Title: Small molecules identified in potato (Solanum tuberosum) tuber by positive-mode LC-MS/MS

Whole potato tubers were extracted with ethanol and analysed by reversed-phase LC-MS/MS in positive ion mode. Compounds were named by library matching of fragment spectra, which captures only a small, well-ionising subset of the tuber's metabolites.

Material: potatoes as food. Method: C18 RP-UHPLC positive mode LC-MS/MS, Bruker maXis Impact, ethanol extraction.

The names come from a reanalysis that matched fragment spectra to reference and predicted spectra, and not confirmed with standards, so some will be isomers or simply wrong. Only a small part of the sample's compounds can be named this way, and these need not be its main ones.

- Histidine
- Methionine
- Phenylalanine
- Tryptophan
- Tyrosine

The matches include the free amino acids histidine, methionine, phenylalanine, tryptophan and tyrosine.